**TG 14:0_16:0_16:0**

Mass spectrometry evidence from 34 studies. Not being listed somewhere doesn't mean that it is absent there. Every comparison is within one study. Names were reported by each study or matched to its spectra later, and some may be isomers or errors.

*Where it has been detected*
• liver (Mus musculus) [3 studies]
• blood plasma (Homo sapiens) [2 studies]
• left ventricle (Homo sapiens) [2 studies]
• MIA PaCa-2 cells (Homo sapiens) [2 studies]
• brain (Mus musculus) [2 studies]
• lung (Mus musculus) [2 studies]
• right ventricle (Ovis aries) [2 studies]
• 17CM98 cells (Canis lupus familiaris) [1 study]
• Abram cells (Canis lupus familiaris) [1 study]
• Angus cells (Canis lupus familiaris) [1 study]
• Bliley cells (Canis lupus familiaris) [1 study]
• C2 cells (Canis lupus familiaris) [1 study]
• CML10C2 cells (Canis lupus familiaris) [1 study]
• CML6M cells (Canis lupus familiaris) [1 study]
• CMT12 cells (Canis lupus familiaris) [1 study]
• CMT27 cells (Canis lupus familiaris) [1 study]
• CTAC cells (Canis lupus familiaris) [1 study]
• Cindy-HSA cells (Canis lupus familiaris) [1 study]
• D17 cells (Canis lupus familiaris) [1 study]
• DH82 cells (Canis lupus familiaris) [1 study]
• Den-HSA cells (Canis lupus familiaris) [1 study]
• Gracie cells (Canis lupus familiaris) [1 study]
• HMPOS cells (Canis lupus familiaris) [1 study]
• Jones cells (Canis lupus familiaris) [1 study]
• Kinsey cells (Canis lupus familiaris) [1 study]
• McKinley cells (Canis lupus familiaris) [1 study]
• Moresco cells (Canis lupus familiaris) [1 study]
• Nike cells (Canis lupus familiaris) [1 study]
• OS24 cells (Canis lupus familiaris) [1 study]
• OSA8 cells (Canis lupus familiaris) [1 study]
• PARKS cells (Canis lupus familiaris) [1 study]
• SB cells (Canis lupus familiaris) [1 study]
• STSA-1 cells (Canis lupus familiaris) [1 study]
• Tyler1 cells (Canis lupus familiaris) [1 study]
• Tyler2 cells (Canis lupus familiaris) [1 study]
• Yamane cells (Canis lupus familiaris) [1 study]
• skeletal muscle (Danio rerio) [1 study]
• HEK293 cells (Homo sapiens) [1 study]
• breast milk (Homo sapiens) [1 study]
• bone (Homo sapiens) [1 study]
• superior frontal grey matter (Homo sapiens) [1 study]
• superior frontal white matter (Homo sapiens) [1 study]
• superior parietal grey matter (Homo sapiens) [1 study]
• superior parietal white matter (Homo sapiens) [1 study]
• A375 cells (Homo sapiens) [1 study]
• HCT116 spheroids (Homo sapiens) [1 study]
• HT-29 spheroids (Homo sapiens) [1 study]
• U2OS cells (Homo sapiens) [1 study]
• PANC-1 cells (Homo sapiens) [1 study]
• Hep3B cells (Homo sapiens) [1 study]
• white adipose tissue (Homo sapiens) [1 study]
• brain (Mesocricetus auratus) [1 study]
• C2C12 cells (Mus musculus) [1 study]
• adrenal gland (Mus musculus) [1 study]
• brown adipose tissue (Mus musculus) [1 study]
• ear skin (Mus musculus) [1 study]
• eye (Mus musculus) [1 study]
• kidney (Mus musculus) [1 study]
• skeletal muscle (Mus musculus) [1 study]
• small intestine (Mus musculus) [1 study]
• testis (Mus musculus) [1 study]
• white adipose tissue (Mus musculus) [1 study]
• retina (Mus musculus) [1 study]
• blood serum (Mus musculus) [1 study]
• lung (Mus musculus with Mycobacterium tuberculosis) [1 study]
• adipose tissue (Mus musculus) [1 study]
• inguinal adipose tissue (Mus musculus) [1 study]
• perigonadal adipose tissue (Mus musculus) [1 study]
• bone marrow myeloid cells (Mus musculus) [1 study]
• liver tumor (Mus musculus) [1 study]
• CD8+ T cells (Mus musculus) [1 study]
• mPDAC1 cells (Mus musculus) [1 study]
• pancreatic tumor cancer cells (Mus musculus) [1 study]
• pancreatic cancer cells (Mus musculus) [1 study]
• perigonadal white adipose tissue (Mus musculus) [1 study]

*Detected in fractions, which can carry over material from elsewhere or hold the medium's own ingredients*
• skeletal muscle, mitochondria (Mus musculus) [1 study]
• blood plasma, lipoprotein fractions (Mus musculus) [1 study]

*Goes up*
• phosphoethanolamine (1 day) vs control medium — activated OT-I CD8+ T cells from mice expanded in culture — 1.6-fold (n=5)
• newborn (day of birth) vs near-term fetus (gestational day 142) — right ventricle heart tissue of near-term fetal and newborn sheep — 5.5-fold (n=7)

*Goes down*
• whole-body Gclc knockout vs wild type, both tamoxifen-treated — serum of adult mice — 8.1-fold (n=4)
• GNB1 siRNA knockdown vs negative control siRNA — differentiated human subcutaneous adipocytes from cultured primary preadipocytes — 1.8-fold (n=3)